== Poglut2 (Protein O-glucosyltransferase 2) in Mus musculus ==

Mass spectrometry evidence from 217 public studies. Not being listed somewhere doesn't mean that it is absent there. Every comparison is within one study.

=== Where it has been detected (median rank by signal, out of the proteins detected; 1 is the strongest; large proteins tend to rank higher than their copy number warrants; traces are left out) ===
* mast cells — no. 1000 of 6600 (1 study)
* podocytes — no. 1300 of 7400 (1 study)
* B16-F10 cells — no. 1300 of 7400 (1 study)
* J774A.1 cells — no. 1300 of 5900 (1 study)
* BMA3.1A7 cells — no. 1300 of 5500 (1 study)
* embryo head — no. 1600 of 7400 (1 study)
* hepatoma cells — no. 1700 of 8600 (1 study)
* KP-1 cells — no. 1200 of 3600 (1 study)
* NSC-34 cells — no. 1700 of 6300 (1 study)
* MEF cells — no. 1500 of 5100 (1 study)
* lung fibroblasts — no. 1800 of 7100 (1 study)
* blood myeloid cells — no. 1700 of 6000 (1 study)
* Neuro-2a cells — no. 1600 of 5200 (4 studies, 1200 to 2100)
* retinal progenitor cells — no. 1600 of 4700 (1 study)
* ML-1 cells — no. 2000 of 7000 (1 study)
* mIMCD-3 cells — no. 1700 of 5100 (2 studies, 1300 to 2100)
* somites — no. 2100 of 7500 (1 study)
* KPK cells — no. 1500 of 3700 (1 study)
* embryonic fibroblasts — no. 2000 of 6500 (18 studies, middle half 1800 to 2500)
* lymph node fibroblastic reticular cells — no. 1300 of 2800 (1 study)
* spinal cord neural stem cells — no. 1900 of 5400 (1 study)
* anterior presomitic mesoderm — no. 2200 of 7500 (1 study)
* testis — no. 2400 of 8900 (2 studies, 2300 to 2600)
* MIN6 cells — no. 2400 of 8300 (1 study)
* fibroblasts — no. 2100 of 6400 (2 studies, 1900 to 2400)
* granulosa cells — no. 1500 of 3200 (1 study)
* pancreatic cancer organoids — no. 1900 of 5100 (1 study)
* head — no. 2000 of 5800 (1 study)
* tenocytes — no. 2100 of 6200 (1 study)
* gonadal white adipocytes — no. 2400 of 7600 (1 study)
* C2C12 cells — no. 2200 of 6100 (2 studies, 1500 to 2900)
* primary myoblasts — no. 2000 of 5000 (2 studies, 1500 to 2500)
* cardiac outflow tract — no. 2200 of 6200 (1 study)
* posterior presomitic mesoderm — no. 2500 of 7400 (1 study)
* hematopoietic progenitor cells — no. 2300 of 6600 (1 study)
* MPC3 cells — no. 1500 of 2500 (1 study)
* N9 microglia — no. 2400 of 6300 (1 study)
* pancreatic cancer cells — no. 2600 of 7100 (1 study)
* immortalized bone marrow-derived macrophages — no. 2200 of 5100 (3 studies, 1500 to 3100)
* MH22a cells — no. 2500 of 6300 (1 study)
* calvarial osteoblasts — no. 2200 of 4800 (1 study)
* embryo — no. 2400 of 5700 (1 study)
* RAW264.7 cells — no. 2400 of 5500 (2 studies, 2000 to 2800)
* LM3 cells — no. 2500 of 5800 (1 study)
* ovary — no. 2700 of 6900 (2 studies, 2600 to 2800)
* NIH-3T3 cells — no. 2400 of 5300 (6 studies, 690 to 2800)
* pre-B cells — no. 1900 of 3100 (1 study)
* Hoxb8 progenitor cells — no. 2300 of 4800 (1 study)
* neural stem cells — no. 2700 of 6500 (2 studies, 2000 to 3500)
* cancer-associated fibroblasts — no. 2600 of 5500 (1 study)
* MutuDC cells — no. 2900 of 6400 (1 study)
* pluripotent stem cells — no. 3000 of 7000 (1 study)
* NCU10K cells — no. 2200 of 3600 (1 study)
* Pfa1 cells — no. 2400 of 4100 (1 study)
* pericytes — no. 2700 of 5000 (1 study)
* CD8+ T cells — no. 3300 of 7400 (6 studies, 2100 to 4200)
* B16 cells — no. 2900 of 5600 (1 study)
* embryonic stem cells — no. 2900 of 5700 (16 studies, middle half 2200 to 3300)
* bone marrow — no. 3400 of 7600 (2 studies, 2700 to 4100)
* pancreatic epithelial cells — no. 2900 of 5400 (1 study)
* bone marrow-derived macrophages — no. 3100 of 6100 (5 studies, 2200 to 4600)
* Hepa 1-6 cells — no. 3500 of 7800 (1 study)
* lymph node T cells — no. 3300 of 7000 (1 study)
* lung adenocarcinoma cells — no. 3000 of 5500 (1 study)
* blood progenitor cells — no. 3700 of 8300 (1 study)
* colon — no. 3800 of 8700 (2 studies)
* GT1-7 cells — no. 2500 of 3700 (1 study)
* colon epithelial cells — no. 3200 of 6200 (2 studies, 2000 to 4400)
* Ba/F3 cells — no. 3000 of 5300 (2 studies, 2600 to 3300)
* CLU177 cells — no. 2600 of 4100 (1 study)
* neuroblastoma tumor — no. 3800 of 8200 (2 studies, 3000 to 4500)
* kidney medullary cells — no. 2700 of 4200 (1 study)
* AML12 cells — no. 3200 of 5800 (2 studies, 2800 to 3600)
* epididymal white adipose tissue — no. 3400 of 6700 (2 studies, 2400 to 4500)
* intestinal organoids — no. 2900 of 4600 (1 study)
* IMG microglial cells — no. 3700 of 7700 (2 studies, 3100 to 4400)
* thoracic aorta — no. 3800 of 7900 (1 study)
* BV-2 cells — no. 3300 of 6200 (3 studies, 370 to 3600)
* heart left ventricle — no. 3100 of 5100 (2 studies, 3000 to 3100)
* bEnd.3 cells — no. 3200 of 5300 (2 studies, 3000 to 3400)
* right atrium — no. 3200 of 5500 (2 studies, 3000 to 3500)
* cortical astrocytes — no. 3600 of 6500 (1 study)
* liver sinusoidal endothelial cells — no. 3600 of 6500 (1 study)
* muscle stem cells — no. 3400 of 5900 (2 studies, 3100 to 3700)
* cardiomyocytes — no. 3400 of 5800 (2 studies, 2800 to 4000)
* left atrium — no. 3300 of 5300 (2 studies, 3000 to 3500)
* bone marrow inflammatory monocytes — no. 3700 of 6700 (1 study)
* microglia — no. 3000 of 4500 (2 studies, 1700 to 4300)
* sciatic nerve — no. 3800 of 7100 (2 studies, 3700 to 3900)
* E0771 cells — no. 3500 of 6000 (1 study)
* gastruloids — no. 3400 of 5500 (1 study)
* lung tumor — no. 3500 of 5500 (1 study)
* iKras PDAC cells — no. 3300 of 5100 (1 study)
* spinal cord stem cell cultures — no. 3300 of 4900 (1 study)
* kidney — no. 4100 of 7500 (4 studies, 2300 to 7000)
* small cell lung cancer cells — no. 3600 of 5700 (1 study)
* Th2 cells — no. 4000 of 7200 (2 studies, 3500 to 4500)
* glomeruli — no. 4700 of 9700 (1 study)
* lung — no. 4200 of 7900 (5 studies, 3200 to 5500)
* left ventricle — no. 3300 of 4800 (2 studies, 3200 to 3400)
* neocortex — no. 3500 of 5100 (1 study)
* B cells — no. 4300 of 7500 (1 study)
* heart — no. 3900 of 6200 (4 studies, 3200 to 4200)
* hepatocytes — no. 4400 of 7700 (2 studies, 3500 to 5300)
* dorsal root ganglion — no. 4700 of 8800 (2 studies, 4100 to 5400)
* CGR8 cells — no. 3900 of 6000 (1 study)
* retina — no. 3900 of 5800 (1 study)
* LLC cells — no. 3800 of 5500 (1 study)
* thymus — no. 4600 of 8000 (1 study)
* Th17 cells — no. 4000 of 6000 (1 study)
* spleen — no. 4700 of 8300 (5 studies, 2900 to 5800)
* T cells — no. 4500 of 7400 (1 study)
* glomerulus — no. 4500 of 7200 (2 studies, 3700 to 5300)
* spinal cord macrophages — no. 4800 of 8400 (1 study)
* cytotoxic T cells — no. 4400 of 6800 (2 studies, 4200 to 4600)
* kidney glomerulus — no. 5200 of 8800 (1 study)
* spermatogonia — no. 4800 of 7300 (1 study)
* liver — no. 5200 of 8300 (6 studies, 1100 to 7000)
* cortical neurons — no. 4800 of 6900 (3 studies, 3500 to 5400)
* cultured microglia — no. 4900 of 7000 (1 study)
* pancreas — no. 5200 of 7900 (1 study)
* intestinal epithelial cells — no. 5100 of 7300 (1 study)
* visceral adipose tissue — no. 5700 of 8700 (1 study)
* subcutaneous adipose tissue — no. 5700 of 8700 (1 study)
* primary neurons — no. 5900 of 9200 (1 study)

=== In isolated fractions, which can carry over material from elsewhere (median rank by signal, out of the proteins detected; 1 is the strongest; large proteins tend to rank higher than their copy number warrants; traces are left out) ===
* gonadal white adipocytes, culture medium — no. 1600 of 6900 (1 study)
* small intestinal epithelial cells, membranes — no. 1600 of 6400 (1 study)
* bone marrow, membranes — no. 2200 of 8900 (1 study)

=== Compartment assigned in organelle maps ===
* endoplasmic reticulum and golgi apparatus — E14TG2a cells
* endoplasmic reticulum — cortical neurons
* plasma membrane (UniProt gives endoplasmic reticulum) — liver

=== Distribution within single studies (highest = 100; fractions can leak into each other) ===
* BV-2 cells 100, cultured microglia 32, microglia 7
* sciatic nerve 100, dorsal root ganglion 50, paw skin 28
* fractions of neural stem cells: nucleus 100, whole 94, cytosol 45
* fractions of 4T1 cells: motile vesicles 100, blebbisomes 21, 2800 g pellet 11, large extracellular vesicles 9, down to small extracellular vesicles 6

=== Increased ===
* primary B cells from mouse lymph nodes | activated vs naive | quantified only in Activated control (n=3)
* B cells purified from lymph nodes of adult C57BL/6 mice | anti-CD40 (40 h) vs naive | quantified only in CD40 (n=3)
* B cells purified from lymph nodes of adult C57BL/6 mice | anti-CD40 + IL-4 (40 h) vs naive | quantified only in CD40 + IL-4 (n=3)
* B cells purified from lymph nodes of adult C57BL/6 mice | anti-IgM (40 h) vs naive | quantified only in IgM (n=3)
* B cells purified from lymph nodes of adult C57BL/6 mice | anti-IgM + anti-CD40 (40 h) vs naive | quantified only in IgM + CD40 (n=3); this study has 2 more such comparisons
* primary CD4+ T cells from mice transduced with an empty vector | CD3/CD28 activation for 24 h vs non-stimulated, empty vector | 1.7x (n=4)
* primary CD4+ T cells from mice transduced with an empty vector | CD3/CD28 activation for 48 h vs non-stimulated, empty vector | 2.8x (n=4)
* mouse CD8 T cells activated and expanded in culture for 8 days | Dot1l knockout vs wild type | 1.6x (n=4)
* CD8+ T cells from wild-type mice | CD3/CD28 stimulation for 48 h vs not stimulated, Foxk1 knockout | 6.2x (n=4)
* EpCAM+ colonic epithelial cells sorted from distal colon of C57BL/6 mice | wild-type C. rodentium-attached cells (6 dpi) vs uninfected | 1.5x (n=3)
* EpCAM+ colonic epithelial cells sorted from distal colon of C57BL/6 mice | CRM12 C. rodentium-attached cells (6 dpi) vs uninfected | 1.6x (n=3)
* mouse embryonic fibroblasts and early iPSC colonies during reprogramming with Yamanaka factors | CYLD-deficient vs wild-type, day 4 of reprogramming | 1.6x (n=3)
* immortalized mouse embryonic fibroblasts | Clpp knockout vs control, both with non-targeting siRNA | 1.5x (n=3)
* mouse E14Tg2a embryonic stem cells | 2iL to serum/LIF for 1 day vs 2iL | 1.6x (n=3)
* mouse embryonic stem cell-derived gastruloids | 96 h vs 0 h | 1.9x (n=3)
* mouse embryonic stem cell-derived gastruloids | 120 h vs 0 h | 2.1x (n=3)
* mouse embryonic stem cell-derived gastruloids | 72 h vs 0 h | 1.5x (n=3)
* immortalized mouse macrophages (wild type) | LPS (24 h) vs untreated | 2.3x (n=3)
* immortalized mouse macrophages with CRISPR MARCKS knockout | LPS (6 h) vs untreated, in MARCKS knockout cells | 2.1x (n=3)
* immortalized mouse macrophages with CRISPR MARCKS knockout | LPS (24 h) vs untreated, in MARCKS knockout cells | 3.3x (n=3)
* mitochondria isolated from liver of adult C3H/HeJ mice | DEN-induced tumor vs saline-treated liver | 5.2x (n=8)
* mitochondria isolated from liver of adult C3H/HeJ mice | DEN-induced tumor vs nontumor tissue of DEN-treated mice | 4.1x (n=9)
* liver of mice | CDAHFD vs regular chow | 2x (n=6)
* liver of male C57BL/6 mice | CCl4 vs olive oil control | 1.4x (n=3)
* mouse NIH-3T3 fibroblasts | valinomycin vs vehicle | quantified only in Valinomycin (n=3)

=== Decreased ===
* splenic follicular B cells from mice, sorted and activated in culture with anti-IgM and IL-4 for 24 h | Myc knockout vs control | 2.1x (n=3)
* brown adipose tissue of adult male C57BL/6J mice | diet-induced obesity (high-fat diet) vs normal chow control | quantified only in chow control (n=6)
* primary CD4+ T cells from mice transduced with a Foxk1 vector vs primary CD4+ T cells from mice transduced with an empty vector | FOXK1 overexpression vs empty vector, both activated with CD3/CD28 for 48 h | 1.6x (n=4)
* CD8 T cells sorted from lymph nodes of P14 TCR-transgenic mice after in vitro peptide stimulation | PD184352 (2 uM) vs no inhibitor, both GP33-stimulated for 24 h | 1.8x (n=3)
* EpCAM+ colonic epithelial cells sorted from distal colon of C57BL/6 mice | C. rodentium-attached vs non-attached cells, wild-type infection at 6 dpi | 1.4x (n=3)
* ZFP143-FKBP knock-in E14 mouse embryonic stem cells | dTAG-V1 (24 h) vs DMSO | 3.5x (n=4)
* neutrophils differentiated from mouse Hoxb8 cells for 4 days vs mouse Hoxb8 cell-derived progenitors, before differentiation | day 4 neutrophils vs day 0 progenitors, control cells | 3.7x (n=3)
* immortalized bone-marrow-derived macrophages from mice | transfected Kdo2-lipid A (1 ng/mL, 24 h) vs untreated | 3.3x (n=3)
* immortalized bone-marrow-derived macrophages from mice | Pam3CSK4 priming then transfected Kdo2-lipid A vs untreated | 2.4x (n=3)
* immortalized bone-marrow-derived macrophages from mice | Pam3CSK4 priming then transfected lipid IVa vs untreated | 2x (n=3)
* mini-gut organoids grown from mouse Lgr5+ intestinal stem cells in Matrigel | differentiated enterocyte-like state (Wnt inhibition with IWP-2) vs crypt-like state (Wnt stimulation with CHIR99021) | 1.7x (n=3)
* mini-gut organoids grown in Matrigel from mouse Lgr5+ intestinal stem cells | differentiated (Wnt inhibition, IWP-2) vs crypt-like (Wnt stimulation, CHIR99021) | 1.7x (n=3)
* kidney of C57BL/6J mice | 4 weeks vs 1 week of age | 3.1x (n=10)
* mouse kidney medullary (KM) cells | ethanol vs untreated, in wild-type cells | 3.1x (n=3)
* Slc33a1 knockout KPK mouse lung cancer cells | Slc33a1 knockout with empty vector vs Slc33a1 cDNA add-back | 1.4x (n=3)
* mouse macrophages in culture | Neisseria OMVs (50 µg/mL, 24 h) vs PBS | 1.9x (n=3)
* sciatic nerve of C57BL/6J mice | 14-week-old vs 4-week-old females | 2.2x (n=3)
* sorted male germ cells from mouse testis | early pachytene vs zygotene spermatocytes | 1.5x (n=3)
* spleen of C57BL/6J mice | 4 weeks vs 1 week of age | 1.7x (n=10)

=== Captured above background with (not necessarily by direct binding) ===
* streptavidin pull-downs from mouse MuTuDC dendritic cells expressing TurboID-IRAP | biotin added vs no biotin, after yeast cell uptake | quantified only in with biotin (n=4)

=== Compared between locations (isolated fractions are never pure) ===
* extracellular vesicles from mouse 4T1 breast cancer cells | MoVes vs small EVs | 20x higher (n=3)
* extracellular vesicles from mouse 4T1 breast cancer cells | MoVes vs large EVs | 9.8x higher (n=3)
* Mus musculus | cTECs vs mTECs | 1.4x lower (n=3)
* Mus musculus | dorsal spinal cord vs dorsal root ganglia | quantified only in DRG (n=6)
* FACS-sorted cells from mouse embryonic stem cell-derived gastruloids | BFP-positive vs reporter-negative cells | 2.3x lower (n=3)
* mouse neural stem cells | nucleus vs cytosol | 2.2x higher (n=4)